POLB (DNA polymerase) in Sus scrofa

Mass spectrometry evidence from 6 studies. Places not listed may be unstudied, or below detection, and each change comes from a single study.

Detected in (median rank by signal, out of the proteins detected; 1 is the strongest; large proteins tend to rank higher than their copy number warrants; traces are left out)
granulosa cells	#730 of 4300 (1 study)
peripheral blood mononuclear cells	#1500 of 2800 (1 study)
pancreatic ductal organoids	#3200 of 8300 (1 study)
pancreas	#3000 of 6900 (1 study)
liver	#3400 of 5600 (1 study)
pituitary gland	#4300 of 6400 (1 study)